topB, DNA topoisomerase 3, Escherichia coli

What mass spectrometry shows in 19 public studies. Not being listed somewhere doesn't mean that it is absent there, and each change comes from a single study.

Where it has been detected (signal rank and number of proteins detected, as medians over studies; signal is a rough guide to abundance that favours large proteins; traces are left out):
* cultured cells (Escherichia coli with Escherichia virus T7) [#1000 of 2700 (1 study)]
* cultured cells [#1100 of 2300 (15 studies, middle half 850 to 1400)]

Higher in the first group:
* 5x rnpA49 amplification vs rnpA49 parent, both at 40 C, in Escherichia coli K-12 MG1655 cultures: 1.3x (n=2)

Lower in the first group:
* editing-deficient IleRS vs wild-type IleRS, both with clpB deletion and valine added, in Escherichia coli K-12 cells: quantified only in wt Val (n=4)
* editing-deficient IleRS vs wild-type IleRS, both with clpB deletion and norvaline added, in Escherichia coli K-12 cells: quantified only in wt Nva (n=4)
* valine added vs no addition, editing-deficient IleRS with clpB deletion, in Escherichia coli K-12 cells: quantified only in ed dclpB blank (n=4)
* norvaline added vs no addition, editing-deficient IleRS with clpB deletion, in Escherichia coli K-12 cells: quantified only in ed dclpB blank (n=4); this study has 2 more such comparisons
* mnmA deletion vs wild type, in Escherichia coli BW25113 cells grown anaerobically in LB with nitrate: 1.6x (n=3)
* Resc4 expression vs natural metC expression, in soluble fraction of E. coli delta metC cells grown in minimal medium to stationary phase: 2.4x (n=3)